## Phage capsid protein (SAUSA300_0812) in Staphylococcus aureus

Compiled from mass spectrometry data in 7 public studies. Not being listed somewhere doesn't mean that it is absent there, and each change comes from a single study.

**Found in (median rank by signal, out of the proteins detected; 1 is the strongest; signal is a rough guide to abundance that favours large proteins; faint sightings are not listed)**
• cultured cells [#790 of 1500 (5 studies, 400 to 860)]

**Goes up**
• xdrA mutant vs wild type, mid-exponential phase (5 h) [secreted proteins (TCA-precipitated culture supernatant) of Staphylococcus aureus USA300 LAC grown in TSB for 5 h]: 2.8× (n=3)
• xdrA mutant vs wild type, stationary phase (15 h) [secreted proteins (TCA-precipitated culture supernatant) of Staphylococcus aureus USA300 LAC grown in TSB for 15 h]: 1.8× (n=3)
• 6 µM L15 (5 h) vs DMSO [Staphylococcus aureus USA300 Lac (JE2) cells]: 1.8× (n=4)
• 16 h vs 3 h of growth [cells of Staphylococcus aureus USA300 LAC grown in TSB]: 1.7× (n=4)
• growth on bovine serum vs growth on BHI [Staphylococcus aureus JE2 (MRSA) cultures grown on agar]: 1.8× (n=5)
• growth in milk vs growth on BHI [Staphylococcus aureus JE2 (MRSA) cultures grown on agar]: 5.7× (n=5)
• growth in milk vs growth on bovine serum [Staphylococcus aureus JE2 (MRSA) cultures grown on agar]: 3.3× (n=5)

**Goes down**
• 16 h vs 3 h of growth [secreted proteins from Staphylococcus aureus USA300 LAC cultures grown in TSB]: 3.6× (n=4)
• cefazolin (16 µg/mL) vs untreated [Staphylococcus aureus USA300 JE2 cultures in BHI broth]: 2.4× (n=3)